**Hao1 (2-Hydroxyacid oxidase 1), Mus musculus**

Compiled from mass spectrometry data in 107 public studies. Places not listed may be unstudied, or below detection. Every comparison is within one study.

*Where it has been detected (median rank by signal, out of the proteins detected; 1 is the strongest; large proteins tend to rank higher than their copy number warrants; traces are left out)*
hepatocytes; rank 710 of 5300 (4 studies, 330 to 1400)
liver; rank 770 of 4500 (94 studies, middle half 620 to 1000)
primary hepatocytes; rank 840 of 4900 (2 studies, 810 to 860)
liver sinusoidal endothelial cells; rank 4500 of 6500 (1 study)

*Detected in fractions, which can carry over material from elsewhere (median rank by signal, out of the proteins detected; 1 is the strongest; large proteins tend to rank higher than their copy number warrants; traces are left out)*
liver, mitochondria; rank 220 of 1800 (8 studies, middle half 140 to 280)
liver, nuclear extract; rank 610 of 6500 (1 study)
liver, post-nuclear supernatant; rank 630 of 3800 (1 study)
liver, cytoplasm; rank 1000 of 6600 (1 study)

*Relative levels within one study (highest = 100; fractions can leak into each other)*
liver 100, brain 7, kidney 6
liver 100, kidney 11, brain 11
liver 100

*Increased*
4 weeks vs 1 week of age — kidney of C57BL/6J mice — 4.2-fold (n=10)
DEN-induced tumor vs nontumor tissue of DEN-treated mice — mitochondria isolated from liver of adult C3H/HeJ mice — 1.6-fold (n=9)
Apc/Smad4 intestinal cancer cachexia vs wild-type littermates, females — liver of C57BL/6N-background mice — 2.2-fold (n=2)
Apc/Smad4 intestinal cancer cachexia vs wild-type littermates, males — liver of C57BL/6N-background mice — 1.5-fold (n=2)
NRF1 knockout vs control — liver of adult C57BL/6 mice — 2.7-fold (n=12)
HPRT1 DsiRNA lipid nanoparticles vs no lipid nanoparticles, wild type — liver of mice — 2.7-fold (n=3)
HPRT1 DsiRNA lipid nanoparticles vs no lipid nanoparticles, LDLR knockout — liver of mice — 1.7-fold (n=3)
hepatocyte Atg7 knockout with p62 S351A vs control — cytoplasmic fraction of livers from 3-month-old C57BL/6 mice — 3.2-fold
24 h 2D culture of primary hepatocytes vs whole liver — primary hepatocytes isolated from liver of adult male C57BL/6NTac mice and 2D-cultured vs liver of adult male C57BL/6NTac mice — 3.1-fold (n=8)

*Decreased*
CDAHFD vs regular chow — liver of mice — 1.7-fold (n=6)
Coasy ASO vs control ASO, both on CDAHFD — liver of mice — 2-fold (n=6)
MYC-driven hepatocellular carcinoma (MYC on) vs normal liver (MYC off) — liver of LAP-tTA/tetO-MYC mice — 5.9-fold (n=9)
4 weeks vs 1 week of age — liver of C57BL/6J mice — 2.5-fold (n=10)
hepatocyte Tsc1 knockout vs wild type — livers of adult female mice after 24 h fasting — 1.3-fold (n=4)
high-fat diet vs regular chow diet, 6 months — liver of Ldlr-deficient mice — 1.7-fold (n=6)
liver-specific Lonp1 knockout vs wild type — liver of mice — 2.1-fold (n=3)
long-acting glucagon analogue vs vehicle, chow diet — liver of mice — 1.6-fold (n=4)
high-fat diet vs low-fat diet — liver of mice — 1.5-fold (n=5)
high-fat diet vs normal chow diet — liver of mice — 1.7-fold (n=8)

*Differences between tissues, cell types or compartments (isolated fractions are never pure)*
kidney vs liver, ZT4 — Mus musculus nuclear extract — quantified only in Liver ZT4 (n=3)
kidney vs liver, ZT7 — Mus musculus nuclear extract — quantified only in Liver ZT7 (n=3)
kidney vs liver, ZT10 — Mus musculus nuclear extract — quantified only in Liver ZT10 (n=3)
lobule layer 8 vs lobule layer 1 — hepatocytes sorted by CD73 and E-cadherin from mouse liver — 1.5-fold higher (n=5)
liver vs brain — Mus musculus — 14-fold higher (n=2)
liver vs brain — Mus musculus — 9.2-fold higher (n=2)
lung vs liver, ZT7 — Mus musculus nuclear extract — quantified only in Liver ZT7 (n=3)
lung vs liver, ZT10 — Mus musculus nuclear extract — quantified only in Liver ZT10 (n=3)